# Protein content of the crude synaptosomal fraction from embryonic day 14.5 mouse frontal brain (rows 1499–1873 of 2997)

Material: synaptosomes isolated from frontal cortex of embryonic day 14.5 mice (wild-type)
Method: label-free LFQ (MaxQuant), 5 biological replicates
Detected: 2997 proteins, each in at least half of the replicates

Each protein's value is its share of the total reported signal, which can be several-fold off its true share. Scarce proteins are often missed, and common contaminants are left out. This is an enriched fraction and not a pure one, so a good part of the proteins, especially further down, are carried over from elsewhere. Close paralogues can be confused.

Copg2: 92 ppm, known location: cytoplasm and cytosol; Nrdc: 92 ppm, known location: mitochondrion and cell projection; Man1b1: 92 ppm, known location: endoplasmic reticulum; Tra2b: 91 ppm, known location: nucleus; Nudcd3: 91 ppm; Slc44a2: 91 ppm, known location: cell membrane and mitochondrion; Ube2o: 91 ppm, known location: cytoplasm and nucleus; Exoc2: 91 ppm, known location: midbody and midbody ring; Mrpl21: 91 ppm, known location: mitochondrion; Mtdh: 91 ppm, known location: endoplasmic reticulum and nucleus; Scyl2: 91 ppm, known location: cytoplasmic vesicle and clathrin-coated vesicle; Igf1r: 91 ppm, known location: cell membrane; Cdk5: 91 ppm, known location: nucleus and cytoplasm; Ptpa: 91 ppm, known location: cytoplasm and nucleus; Rbx1: 90 ppm, known location: cytoplasm and nucleus; Mvb12b: 90 ppm, known location: endosome and late endosome membrane; Pdxp: 90 ppm, known location: cytoplasm and cytosol; Septin3: 90 ppm, seen in 4 of 5, known location: cytoplasm and cytoskeleton; Hspa13: 90 ppm, known location: microsome and endoplasmic reticulum; Ppp2r1b: 90 ppm; Prxl2a: 90 ppm, known location: cytoplasm and secreted; Dap3: 90 ppm, known location: mitochondrion.
Rab23: 90 ppm, known location: cell membrane and cytoplasm; Akr7a2: 90 ppm, known location: mitochondrion and Golgi; Cox7a2l: 90 ppm, seen in 4 of 5, known location: mitochondrion; Ncaph: 89 ppm, known location: nucleus and cytoplasm; Washc2: 89 ppm, known location: early endosome membrane and cell membrane; Oxsr1: 89 ppm, known location: cytoplasm; Nufip2: 89 ppm, known location: nucleus and cytoplasm; Mix23: 89 ppm, seen in 4 of 5; Mrps2: 89 ppm, known location: mitochondrion; Syne2: 89 ppm, known location: nucleus and sarcoplasmic reticulum membrane; Hnrnph2: 89 ppm, known location: nucleus and nucleoplasm; Ppp5c: 89 ppm, known location: nucleus and cytoplasm; Pld3: 89 ppm, known location: endoplasmic reticulum and lysosome; Akap5: 89 ppm, known location: postsynaptic recycling endosome membrane and cell projection; Wdr6: 89 ppm, known location: cytoplasm; Dpm1: 88 ppm, known location: endoplasmic reticulum; Hccs: 88 ppm, known location: mitochondrion and membrane; Akap12: 88 ppm, known location: cytoplasm and cytoskeleton; Snx12: 88 ppm, known location: membrane; Snap23: 88 ppm, known location: cell membrane and synapse; Rnf114: 88 ppm, known location: cytoplasm and nucleus; Pepd: 88 ppm.
Rhog: 88 ppm, known location: cell membrane; Mthfd1l: 87 ppm, known location: mitochondrion; Zc3h7b: 87 ppm; Aldh4a1: 87 ppm, known location: mitochondrion; Slc12a2: 87 ppm, known location: basolateral cell membrane; Gapvd1: 87 ppm, known location: membrane and endosome; Gak: 87 ppm, known location: cytoplasm and perinuclear region; Pdcd6ip: 87 ppm, known location: cytoplasm and cytosol; Bri3bp: 86 ppm, known location: mitochondrion; Efhd2: 86 ppm, known location: membrane raft; Srp68: 86 ppm, known location: cytoplasm and nucleus; Gigyf2: 86 ppm; Armc1: 86 ppm, known location: cytoplasm and mitochondrion; Nt5c: 86 ppm, known location: cytoplasm; Mcam: 86 ppm, known location: membrane; Spryd4: 86 ppm; Agap3: 86 ppm, known location: cytoplasm; Tagln2: 86 ppm; Robo2: 86 ppm, known location: membrane; Pcm1: 86 ppm, known location: cytoplasm and cytoskeleton; 1810009A15Rik: 86 ppm; Hsd17b8: 86 ppm, known location: mitochondrion.
Cops8: 85 ppm, known location: cytoplasm and nucleus; Stmn3: 85 ppm, seen in 4 of 5, known location: Golgi and cell projection; Iqgap1: 85 ppm, known location: cell membrane and nucleus; Uqcrh: 85 ppm, seen in 4 of 5, known location: mitochondrion; Top3b: 85 ppm; Myl6: 85 ppm; Gpx1: 85 ppm, known location: cytoplasm and mitochondrion; Prex1: 85 ppm, known location: cytoplasm and cytosol; Mcm4: 85 ppm, known location: nucleus and chromosome; Mtrex: 85 ppm, known location: nucleus and nucleoplasm; Cops2: 84 ppm, known location: cytoplasm and nucleus; Acp2: 84 ppm, known location: lysosome; Ncapg: 84 ppm; Epha5: 84 ppm, known location: cell membrane and cell projection; Rrm2: 84 ppm, known location: cytoplasm and nucleus; Arxes2/Arxes1: 84 ppm, known location: endoplasmic reticulum; Bin1: 84 ppm, known location: nucleus and cytoplasm; Mgst3: 84 ppm, known location: mitochondrion; Tbl2: 84 ppm; Copz1: 84 ppm, known location: cytoplasm and Golgi; Ranbp3: 83 ppm, known location: cytoplasm and nucleus; Lman2l: 83 ppm, known location: endoplasmic reticulum and Golgi.
Mrps17: 83 ppm, seen in 3 of 5, known location: mitochondrion; Ppm1e: 83 ppm, known location: nucleus and cytoplasm; Raly: 83 ppm, known location: nucleus; Mrpl37: 83 ppm, known location: mitochondrion; Nadk2: 83 ppm, known location: mitochondrion; Cops6: 83 ppm, known location: cytoplasm and nucleus; Rnf40: 83 ppm, seen in 3 of 5, known location: nucleus; Nrp1: 83 ppm, known location: mitochondrion and cell membrane; App: 83 ppm, known location: cell membrane and membrane; Twf2: 83 ppm, known location: cytoplasm and cytoskeleton; Celsr3: 83 ppm, known location: cell membrane; Pip4p2: 83 ppm, known location: late endosome membrane and lysosome; Skp1: 82 ppm; Epm2aip1: 82 ppm, known location: endoplasmic reticulum; Cpne1: 82 ppm, known location: nucleus and cytoplasm; Dnaja3: 82 ppm, known location: mitochondrion and cytoplasm; Sh3gl1: 82 ppm, known location: cytoplasm and early endosome membrane; Thrap3: 82 ppm, known location: nucleus and nucleoplasm; Shtn1: 82 ppm, known location: perikaryon and cell projection; Lrrc40: 82 ppm; Erc1: 82 ppm, known location: cytoplasm and cytoskeleton; Mrps7: 82 ppm, known location: mitochondrion.
Hip1: 82 ppm, known location: cytoplasm and nucleus; Edc3: 82 ppm, known location: cytoplasm and p-body; Stx6: 82 ppm, known location: Golgi and recycling endosome membrane; Prkaca: 81 ppm, known location: cytoplasm and cell membrane; Snx5: 81 ppm, known location: endosome and early endosome; Lypla2: 81 ppm, seen in 4 of 5, known location: cytoplasm; Cox20: 81 ppm, seen in 4 of 5, known location: mitochondrion; Aarsd1: 81 ppm, known location: cytoplasm; Gmfb: 81 ppm, seen in 4 of 5; Ak1: 81 ppm, known location: cytoplasm; Abi2: 81 ppm, known location: cell projection and lamellipodium; Chtop: 81 ppm, known location: nucleus and nucleolus; Ndufb6: 81 ppm, known location: mitochondrion; Dhcr7: 81 ppm, known location: endoplasmic reticulum; Pitpna: 81 ppm, known location: cytoplasm and nucleus; Trnt1: 81 ppm, known location: mitochondrion and cytoplasm; Smap1: 81 ppm, seen in 4 of 5, known location: cell membrane; Nmt2: 81 ppm, known location: cytoplasm and membrane; Pip4k2b: 80 ppm, known location: endoplasmic reticulum and cell membrane; Far1: 80 ppm, known location: peroxisome; Chmp5: 80 ppm, known location: cytoplasm and cytosol; Ppp1r14b: 80 ppm, known location: cytoplasm.
Gpc6: 80 ppm, known location: cell membrane and secreted; Srp19: 80 ppm, known location: cytoplasm and nucleus; Agrn: 80 ppm, known location: synapse and cell membrane; Map1a: 80 ppm, known location: cytoplasm and cytoskeleton; Shmt1: 80 ppm, known location: cytoplasm; Plxna1: 80 ppm, known location: cell membrane; Stam2: 80 ppm, seen in 4 of 5, known location: cytoplasm and early endosome membrane; Gprasp1: 80 ppm, known location: cytoplasm; Mrpl3: 79 ppm, known location: mitochondrion; Ethe1: 79 ppm, known location: cytoplasm and nucleus; Wdr47: 79 ppm, known location: cytoplasm and cytoskeleton; Cd81: 79 ppm, known location: cell membrane and basolateral cell membrane; Stub1: 79 ppm, known location: cytoplasm and nucleus; Rbbp7: 79 ppm, known location: nucleus; Efnb3: 79 ppm, known location: membrane; Mrpl27: 79 ppm, seen in 4 of 5, known location: mitochondrion; Dchs1: 79 ppm, known location: cell membrane; Selenof: 78 ppm, seen in 4 of 5, known location: endoplasmic reticulum; Vta1: 78 ppm, known location: cytoplasm and endosome membrane; Ctbp2: 78 ppm, known location: nucleus and synapse; Yme1l1: 78 ppm, known location: mitochondrion; Golph3: 78 ppm, known location: Golgi and mitochondrion.
Hnrnpul2: 78 ppm, known location: nucleus; Rnpep: 78 ppm, known location: secreted; Stk24/Stk25: 78 ppm, known location: cytoplasm and nucleus; Plxna4: 78 ppm, known location: cell membrane; Pold1: 78 ppm, known location: nucleus; Plcg1: 77 ppm, known location: cell projection and lamellipodium; Dcp1a: 77 ppm, known location: cytoplasm and p-body; Ap3b2: 77 ppm, known location: cytoplasmic vesicle and clathrin-coated vesicle membrane; Mrpl11: 77 ppm, known location: mitochondrion; Plaa: 77 ppm, known location: nucleus and cytoplasm; Celsr2: 77 ppm, known location: cell membrane; Tubgcp2: 77 ppm, known location: cytoplasm and cytoskeleton; Cemip2: 77 ppm, known location: cell membrane; Mrpl40: 77 ppm, known location: mitochondrion; Lrch2: 77 ppm; Tbcd: 77 ppm, known location: cell junction and tight junction; Cox5b: 77 ppm, known location: mitochondrion; Nup93: 77 ppm, known location: nucleus and nuclear pore complex; Coa7: 77 ppm, known location: mitochondrion; Mrpl46: 77 ppm, seen in 4 of 5, known location: mitochondrion; Galk1: 77 ppm; Ube3a: 77 ppm, known location: cytoplasm and nucleus.
Vps16: 77 ppm, known location: late endosome membrane and lysosome; Exoc8: 77 ppm, known location: cytoplasm and perinuclear region; Macroh2a1: 77 ppm, known location: nucleus and chromosome; Stt3a: 76 ppm, known location: endoplasmic reticulum; Nop56: 76 ppm, known location: nucleus and nucleolus; Rsl1d1: 76 ppm, known location: nucleus and nucleolus; Atp1b2: 76 ppm, known location: cell membrane; Skt: 76 ppm, known location: cytoplasm and cytoskeleton; Cntn1: 76 ppm, known location: cell membrane; Slc7a6: 76 ppm, known location: cell membrane; Dnajc13: 76 ppm; Ccdc22: 76 ppm, known location: endosome and cytoplasm; Mrps9: 75 ppm, known location: mitochondrion; Vps35l: 75 ppm, known location: membrane and endosome; Pnp: 75 ppm, known location: cytoplasm; Mrps27: 75 ppm, known location: cytoplasm and mitochondrion; Spag7: 75 ppm, known location: nucleus; Stt3b: 75 ppm, known location: endoplasmic reticulum; Nav1: 75 ppm, known location: cytoplasm and cytoskeleton; Galnt1: 75 ppm, known location: Golgi and secreted; Vps4a: 75 ppm, known location: late endosome membrane and midbody; Eml4: 75 ppm, known location: cytoplasm and cytoskeleton.
Ttc1: 75 ppm; Ccdc124: 75 ppm, known location: cytoplasm and cytoskeleton; Crym: 74 ppm, seen in 4 of 5, known location: cytoplasm; Nrbp1: 74 ppm, seen in 4 of 5, known location: cytoplasm and cell cortex; Golga5: 74 ppm, known location: Golgi; Capn2: 74 ppm, known location: cytoplasm and cell membrane; Pih1d1: 74 ppm, known location: nucleus; Nit2: 74 ppm, known location: cytoplasm; Pabpn1: 74 ppm, known location: cytoplasm and nucleus; Lyar: 74 ppm, known location: nucleus and nucleolus; Srp54: 74 ppm, known location: nucleus and cytoplasm; Emc2: 74 ppm, known location: endoplasmic reticulum; Ndrg3: 74 ppm; Vps26c: 74 ppm, known location: endosome; Gpx4: 74 ppm, known location: mitochondrion and cytoplasm; Fcgbp: 74 ppm, seen in 4 of 5; Gps1: 74 ppm, known location: cytoplasm and nucleus; Timm22: 74 ppm, known location: mitochondrion; P4ha1: 74 ppm, known location: endoplasmic reticulum; Cops7a: 74 ppm, known location: cytoplasm and nucleus; Denr: 74 ppm, known location: cytoplasm; Plrg1: 73 ppm, known location: nucleus.
Agpat1: 73 ppm, known location: endoplasmic reticulum; Rap1a: 73 ppm, known location: cell membrane and cell junction; Prps1: 73 ppm; Exoc5: 73 ppm, known location: cytoplasm and midbody; Ptp4a2: 73 ppm, known location: cell membrane and early endosome; Mark1: 73 ppm, known location: cell membrane and cytoplasm; Osbpl8: 73 ppm, known location: endoplasmic reticulum and nucleus; Vamp3: 73 ppm, known location: early endosome membrane and recycling endosome membrane; Plppr3: 73 ppm, known location: membrane; Zyx: 73 ppm, known location: cytoplasm and cytoskeleton; Ppt1: 73 ppm, known location: lysosome and secreted; Hs2st1: 73 ppm, known location: Golgi; Atp6v0d1: 73 ppm, known location: membrane and lysosome; Adpgk: 73 ppm, known location: secreted; Naa25: 73 ppm, known location: cytoplasm; Taco1: 73 ppm, known location: mitochondrion; Rae1: 73 ppm, known location: cytoplasm and nucleus; Fdxr: 73 ppm, known location: mitochondrion; Tspan6: 72 ppm, known location: membrane; Csk: 72 ppm, known location: cytoplasm and cell membrane; Trim32: 72 ppm, known location: cytoplasm; Selenoh: 72 ppm.
Aldh1l2: 72 ppm, known location: mitochondrion; Ppp6c: 72 ppm, known location: mitochondrion and cytoplasm; M6pr: 72 ppm, known location: lysosome; Vps26a: 72 ppm, known location: cytoplasm and endosome membrane; Adk: 72 ppm, known location: nucleus and cytoplasm; Cab39: 72 ppm, known location: cytoplasm; Dctn5: 71 ppm, known location: cytoplasm and cytoskeleton; Znf706: 71 ppm, seen in 3 of 5, known location: cytoplasm and nucleus; Ddx19a: 71 ppm, seen in 4 of 5, known location: cytoplasm and nucleus; Mark2: 71 ppm, known location: cell membrane and lateral cell membrane; Snca: 71 ppm, known location: cytoplasm and membrane; Ntrk2: 70 ppm, known location: cell membrane and endosome membrane; Insr: 70 ppm, known location: cell membrane and recycling endosome membrane; Spast: 70 ppm, known location: membrane and endoplasmic reticulum; Arfgap2: 70 ppm, known location: cytoplasm and Golgi; Ppp2r5d: 70 ppm; Mrto4: 70 ppm, seen in 4 of 5, known location: nucleus and nucleolus; Zw10: 70 ppm, known location: cytoplasm and endoplasmic reticulum; Stx1a: 70 ppm, known location: cytoplasmic vesicle and secretory vesicle; Mapk3: 70 ppm, known location: cytoplasm and nucleus; Wdr48: 70 ppm, known location: nucleus and cytoplasm; Sirpa: 70 ppm, known location: membrane.
Pitpnb: 70 ppm, known location: Golgi and endoplasmic reticulum; Sf3b1: 70 ppm, known location: nucleus; Dip2b: 70 ppm, known location: cell projection and dendrite; Hspa12a: 69 ppm, known location: cytoplasm and nucleus; Ddr1: 69 ppm, known location: cell membrane; Arf4: 69 ppm, known location: Golgi and membrane; Hmgcr: 69 ppm, known location: endoplasmic reticulum and peroxisome; Zcchc3: 69 ppm, known location: cytoplasm; Mia3: 69 ppm, known location: endoplasmic reticulum; Appl1: 69 ppm, known location: early endosome membrane and nucleus; Isyna1: 69 ppm, known location: cytoplasm; Hk2: 69 ppm, known location: mitochondrion and cytoplasm; Lta4h: 69 ppm, known location: cytoplasm; Exoc3: 69 ppm, known location: cytoplasm and perinuclear region; Ech1: 69 ppm, known location: mitochondrion and peroxisome; Vav2: 69 ppm, seen in 4 of 5; Ddx21: 69 ppm, known location: nucleus and nucleolus; Prrt1: 69 ppm, seen in 3 of 5, known location: cell membrane and synapse; Htra2: 69 ppm, known location: mitochondrion; Stau2: 69 ppm, known location: cytoplasm and nucleus; Exoc4: 68 ppm, known location: midbody and midbody ring; Cpt2: 68 ppm, known location: mitochondrion.
Ppa2: 68 ppm, known location: mitochondrion; Lancl1: 68 ppm, known location: cytoplasm and cell membrane; Cops5: 68 ppm, known location: cytoplasm and cytosol; Grpel1: 68 ppm, known location: mitochondrion; Mark3: 68 ppm, known location: cell membrane and cell projection; Ppp4c: 68 ppm, known location: cytoplasm and nucleus; Tln1: 68 ppm, known location: cell projection and ruffle membrane; Ighg2c: 68 ppm; Myef2: 68 ppm, seen in 3 of 5, known location: nucleus; Fkbp15: 68 ppm, known location: cytoplasm and cell projection; Pam16: 68 ppm, seen in 4 of 5, known location: mitochondrion; Tpm4: 68 ppm, known location: cytoplasm and cytoskeleton; Nectin2: 68 ppm, seen in 4 of 5, known location: cell membrane; Lima1: 68 ppm, known location: cytoplasm and cell junction; Klc2: 68 ppm, known location: cytoplasm and cytoskeleton; Snrpa: 68 ppm, known location: nucleus; Napg: 68 ppm, known location: membrane and Golgi; Pag1: 67 ppm, known location: cell membrane; Fga: 67 ppm, known location: secreted; RtcA: 67 ppm, known location: nucleus and nucleoplasm; Mrpl39: 67 ppm, known location: mitochondrion; Grsf1: 67 ppm, known location: mitochondrion.
Nfu1: 67 ppm, seen in 4 of 5, known location: mitochondrion and cytoplasm; Zc2hc1a: 67 ppm; Ptgfrn: 67 ppm, known location: endoplasmic reticulum and Golgi; Pelp1: 67 ppm, known location: nucleus and nucleolus; Ppm1b: 67 ppm, known location: cytoplasm and cytosol; Ufc1: 66 ppm; Lztfl1: 66 ppm, seen in 4 of 5, known location: cytoplasm; Mrpl15: 66 ppm, known location: mitochondrion; Nudt2: 66 ppm; Bcat1: 66 ppm, known location: cytoplasm; Glipr2: 66 ppm, known location: Golgi; Yif1b: 66 ppm, known location: endoplasmic reticulum and Golgi; Fahd2a: 66 ppm, known location: mitochondrion; Smc3: 66 ppm, known location: nucleus and chromosome; Cars1: 66 ppm, known location: cytoplasm; Nf1: 66 ppm, known location: nucleus and nucleolus; Exoc7: 66 ppm, known location: cytoplasm and cytosol; Ccdc47: 66 ppm, known location: endoplasmic reticulum and rough endoplasmic reticulum membrane; Dock11: 66 ppm; Tbrg4: 66 ppm, known location: mitochondrion; Plgrkt: 66 ppm, known location: cell membrane; Cryz: 66 ppm, known location: cytoplasm.
Smap2: 66 ppm, known location: cytoplasm; Nploc4: 66 ppm, known location: cytoplasm and cytosol; Smc1a: 66 ppm, known location: nucleus and chromosome; Syn2: 66 ppm, known location: synapse; Afg3l2: 66 ppm, known location: mitochondrion; Ppox: 66 ppm, known location: mitochondrion; Xpo7: 65 ppm, known location: cytoplasm and nucleus; Cul5: 65 ppm, known location: nucleus; Actr10: 65 ppm, known location: cytoplasm and cytoskeleton; Ptpn11: 65 ppm, known location: cytoplasm; Nedd8: 65 ppm, seen in 4 of 5, known location: nucleus; Gfus: 65 ppm; Crmp1: 65 ppm; Pex14: 65 ppm, known location: peroxisome; Mob1b/Mob1a: 65 ppm, known location: cytoplasm and nucleus; Purb: 65 ppm, known location: nucleus; Ndufa5: 65 ppm, known location: mitochondrion; Seh1l: 65 ppm, known location: chromosome and centromere; Tmem181a: 65 ppm; Ddx42: 65 ppm, known location: cytoplasm and nucleus; Aak1: 64 ppm, known location: cell membrane and membrane; Arhgap35: 64 ppm, known location: cytoplasm and cytoskeleton.
Vamp7: 64 ppm, known location: cytoplasmic vesicle and secretory vesicle membrane; Tmco1: 64 ppm, seen in 4 of 5, known location: endoplasmic reticulum and Golgi; Aldh9a1: 64 ppm, known location: cytoplasm and cytosol; Scaper: 64 ppm; Mrpl23: 64 ppm, known location: mitochondrion; Rab39b: 64 ppm, known location: cell membrane and cytoplasmic vesicle membrane; Mecr: 64 ppm, known location: mitochondrion; Idi1: 64 ppm, known location: peroxisome; Dbt: 64 ppm, known location: mitochondrion; Mapk8ip3: 64 ppm, known location: cytoplasm and Golgi; Thumpd1: 64 ppm; Igfbp2: 64 ppm, known location: secreted; Spr: 64 ppm, known location: cytoplasm; Smad2/Smad3/Smad9: 64 ppm, known location: cytoplasm and nucleus; Cul1: 63 ppm; Capns1: 63 ppm, known location: cytoplasm and cell membrane; Prrc2b: 63 ppm; Cnrip1: 63 ppm; Mcu: 63 ppm, known location: mitochondrion; Emc4: 63 ppm, known location: endoplasmic reticulum; Cadm2: 63 ppm, known location: cell membrane and synapse; Mydgf: 63 ppm, seen in 3 of 5, known location: secreted and endoplasmic reticulum.
Ckmt1: 63 ppm, known location: mitochondrion.